npp-4 (Nuclear Pore complex Protein), Caenorhabditis elegans

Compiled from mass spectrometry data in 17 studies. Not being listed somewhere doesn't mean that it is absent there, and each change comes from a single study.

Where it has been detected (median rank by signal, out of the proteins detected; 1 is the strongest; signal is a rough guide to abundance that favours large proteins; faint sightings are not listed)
whole organism — #1500 of 3800 (5 studies, 1300 to 2400)
gonad — #1300 of 2500 (1 study)
young adult — #2300 of 4900 (1 study)
whole animal — #2800 of 5500 (2 studies, 2300 to 3300)
whole body — #2900 of 5100 (4 studies, 2100 to 3300)

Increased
whole L1 larvae of Caenorhabditis elegans (wild type N2); UV-B (60 mJ/cm2, 6 h) vs mock treatment: 1.6-fold (n=5)
whole L1 larvae of Caenorhabditis elegans lin-52(n771) mutants; UV-B (60 mJ/cm2, 6 h) vs mock treatment: 1.6-fold (n=5)
whole adult C. elegans worms; day 5 vs day 1 of adulthood, wild type: 1.7-fold (n=4)
young adult Caenorhabditis elegans worms; vhl-1(ok161) mutant vs wild type: 3.7-fold (n=3)

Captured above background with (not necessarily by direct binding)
streptavidin pull-downs of biotinylated proteins from whole Caenorhabditis elegans animals; DAF-16::TurboID pull-down vs control line pull-down, wild-type background: 180-fold (n=3)
streptavidin pull-downs of biotinylated proteins from whole Caenorhabditis elegans animals; DAF-16::TurboID pull-down in daf-2(e1370) vs control line pull-down: 480-fold (n=3)
TurboID proximity-labelling pull-downs from adult Caenorhabditis elegans; TurboID::PRG-1 pull-down vs TurboID::PIE-1 3'UTR control: 2.2-fold (n=3)
TurboID proximity-labelling pull-downs from adult Caenorhabditis elegans; TurboID::NPP-14 pull-down vs TurboID::PIE-1 3'UTR control: 8.4-fold (n=3)

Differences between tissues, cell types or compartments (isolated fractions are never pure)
Caenorhabditis elegans; gonad vs intestine, single-worm tissue: 8-fold higher (n=6)
Caenorhabditis elegans; gonad vs intestine, tissue pooled from five worms: 4.8-fold higher (n=4)